Title: Staphylococcus aureus recF (DNA replication and repair protein RecF) [Q2FKQ2]

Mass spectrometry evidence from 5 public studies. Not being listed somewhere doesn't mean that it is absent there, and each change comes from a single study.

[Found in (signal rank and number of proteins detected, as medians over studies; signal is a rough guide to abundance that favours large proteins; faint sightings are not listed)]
• cultured cells	#1100 of 1800 (2 studies, 1000 to 1200)

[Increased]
• A549 cell infection environment vs TSB medium [ciprofloxacin-resistant Staphylococcus aureus (strain NCTC 8325 background)]: 2.8x (n=3)
• 6 µM L15 (5 h) vs DMSO [Staphylococcus aureus USA300 Lac (JE2) cells]: 2.6x (n=4)

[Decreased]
• monensin-resistant mutant 3 vs susceptible parent strain [Staphylococcus aureus USA300 JE2 strains grown in Mueller-Hinton broth]: 1.4x (n=2)
• 16 h vs 3 h of growth [cells of Staphylococcus aureus USA300 LAC grown in TSB]: 1.8x (n=4)